Title: GGA1, ADP-ribosylation factor-binding protein GGA1 isoform 1, Sus scrofa

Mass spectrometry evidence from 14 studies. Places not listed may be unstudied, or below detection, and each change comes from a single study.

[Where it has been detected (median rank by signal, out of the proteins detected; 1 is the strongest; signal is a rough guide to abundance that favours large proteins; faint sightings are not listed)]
* jejunum | #1200 of 3500 (1 study)
* pancreas | #1800 of 6500 (2 studies, 1600 to 1900)
* pituitary gland | #2000 of 6400 (1 study)
* pancreatic ductal organoids | #2300 of 8300 (1 study)
* lung | #2300 of 6100 (1 study)
* heart left ventricle | #1900 of 3500 (1 study)
* cerebral cortex | #2300 of 4600 (1 study)
* left ventricle | #2500 of 5000 (1 study)
* anterior pituitary cells | #2900 of 6400 (1 study)
* endometrium | #2700 of 5100 (1 study)
* caudate nucleus | #2800 of 5100 (1 study)
* right ventricle | #2900 of 5000 (1 study)
* lung | #2800 of 4600 (1 study)
* left atrium | #3000 of 5200 (1 study)
* longissimus dorsi muscle | #3000 of 5100 (1 study)
* right atrium | #3300 of 5200 (1 study)
* liver | #3600 of 5600 (1 study)